5571226 (EF-hand domain-containing protein) in Aedes aegypti

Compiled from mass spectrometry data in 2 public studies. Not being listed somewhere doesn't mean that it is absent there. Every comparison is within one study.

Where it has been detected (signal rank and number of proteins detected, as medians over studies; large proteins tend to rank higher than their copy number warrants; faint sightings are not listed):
  Aag-2 cells [no. 320 of 1400 (1 study)]
  Aag-2 cells (Aedes aegypti with Chikungunya virus) [no. 450 of 1300 (1 study)]
  testis (Aedes aegypti with Wolbachia pipientis) [no. 1000 of 2400 (1 study)]

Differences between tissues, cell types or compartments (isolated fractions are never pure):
  early embryo vs testis [Aedes aegypti]: 3.8-fold lower (n=3)